## MAPK4, Mitogen-activated protein kinase 4 in Homo sapiens [P31152]

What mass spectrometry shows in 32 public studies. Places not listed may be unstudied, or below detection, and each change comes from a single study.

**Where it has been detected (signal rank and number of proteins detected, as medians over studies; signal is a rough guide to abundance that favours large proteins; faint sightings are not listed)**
* 293T cells — #350 of 7600 (1 study)
* stem cell-derived cerebral organoids — #300 of 5600 (1 study)
* 293T cells (Homo sapiens with Severe acute respiratory syndrome coronavirus 2) — #400 of 7600 (1 study)
* Huh7 cells (Homo sapiens with Severe acute respiratory syndrome coronavirus 2) — #1000 of 5900 (2 studies, 340 to 1700)
* N/TERT-1 keratinocytes — #1700 of 6900 (1 study)
* KCNR cells — #2100 of 8700 (1 study)
* AC16 cells (Homo sapiens with Severe acute respiratory syndrome coronavirus 2) — #1600 of 4400 (1 study)
* cortical organoids — #1800 of 4900 (1 study)
* MAST109 cells — #2500 of 8700 (1 study)
* Mast97 cells — #2700 of 8700 (1 study)
* Calu-3 cells — #2600 of 7400 (1 study)
* Calu-3 cells (Homo sapiens with Severe acute respiratory syndrome coronavirus 2) — #2900 of 7400 (1 study)
* Caco-2 cells — #2900 of 7400 (1 study)
* bone marrow mesenchymal stem cells — #2100 of 4000 (1 study)
* U937 cells — #2900 of 7300 (1 study)
* BT-549 cells — #2900 of 7000 (1 study)
* Caco-2 cells (Homo sapiens with Severe acute respiratory syndrome coronavirus 2) — #3100 of 7400 (1 study)
* cardiac organoids — #2300 of 3900 (1 study)
* VL-17A cells — #2900 of 6100 (1 study)
* blastocyst — #3000 of 5800 (1 study)
* hCMEC/D3 cells — #2300 of 3200 (1 study)
* T47D cells — #3300 of 6900 (1 study)
* SW620 cells — #3800 of 6800 (1 study)
* lung — #4300 of 8800 (1 study)
* pericytes — #3800 of 6500 (1 study)
* MV4-11 cells — #4300 of 8100 (2 studies, 4200 to 4500)
* NCI-H1568 cells — #4100 of 7200 (1 study)
* LGG275 astrocytoma cells — #3700 of 5300 (1 study)
* KM12SM cells — #4200 of 6700 (1 study)
* KM12C cells — #4300 of 6800 (1 study)
* brain — #4300 of 6300 (1 study)
* prefrontal cortex — #5400 of 8500 (1 study)
* Merkel cell carcinoma xenograft tumor (Homo sapiens with Mus musculus) — #6900 of 11000 (1 study)

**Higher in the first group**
* human Calu-3 lung adenocarcinoma cells | ancestral SARS-CoV-2 (3 days) vs not infected | 1.5x (n=3)
* human hiPSC-derived Ngn2-induced neurons vs human hiPSCs | Ngn2-induced neurons (18 days) vs hiPSCs | 4x (n=2)
* human induced pluripotent stem cells 201B7 vs human dermal fibroblasts HDF1388 in culture | iPSC 201B7 vs parental dermal fibroblasts | quantified only in iPSC (n=3)
* human pluripotent stem cells differentiating into cerebral organoids | 8 days vs 0 min of differentiation | 1.7x (n=4)

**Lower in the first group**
* human KOLF2.1J iPSCs differentiated into neurons in culture | day 21 of neuronal differentiation vs undifferentiated iPSCs | 1.6x (n=5)
* human KOLF2.1J iPSCs differentiated into neurons in culture | day 28 of neuronal differentiation vs undifferentiated iPSCs | 1.7x (n=5)
* human iPSC-derived (KOLF2.1J) neurons differentiated for 21 days | H1N1 (MOI 5, 48 h) vs mock infection | 1.6x (n=3)
* human LNCaP cells grown in charcoal-stripped serum medium | 10 nM R1881 vs ethanol vehicle | 1.8x (n=3)
* human SH-SY5Y neuroblastoma cells | differentiation for 10 days vs undifferentiated, wild type | 1.8x (n=3)

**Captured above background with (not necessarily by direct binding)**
* XO44 probe pull-downs from human MV4-11 cells | 1 µM XO44 probe vs no probe (DMSO only) | quantified only in Probe only (n=2)

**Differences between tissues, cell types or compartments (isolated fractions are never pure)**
* Homo sapiens iPSC-derived cortical neurons | neurites vs somata, wild-type ZNF804A | 2.1x lower (n=5)

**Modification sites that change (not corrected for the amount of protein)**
* S186 phosphorylation (P31152): human pluripotent stem cells differentiating into cerebral organoids | 4 days vs 0 min of differentiation | 1.4x higher (n=4)
* S386 phosphorylation (P31152): human pluripotent stem cells differentiating into cerebral organoids | 8 days vs 0 min of differentiation | 1.5x higher (n=4)